yobO – Putative phage-related protein YobO in Bacillus subtilis

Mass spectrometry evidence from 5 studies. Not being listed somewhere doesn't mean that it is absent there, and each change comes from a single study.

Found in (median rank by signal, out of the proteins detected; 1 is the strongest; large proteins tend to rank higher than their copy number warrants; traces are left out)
- spores and germinating cells — #540 of 1500 (1 study)
- cultured cells — #930 of 1600 (3 studies, 72 to 1300)

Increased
- 20 h vs 8 h of biofilm growth — pellicle biofilm of Bacillus subtilis NCIB 3610 — 12x (n=3)
- 32 h vs 8 h of biofilm growth — pellicle biofilm of Bacillus subtilis NCIB 3610 — 27x (n=3)

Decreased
- ymcA deletion vs wild type, before heat shock — Bacillus subtilis cultures grown in LB medium at 37 °C — 5.9x (n=3)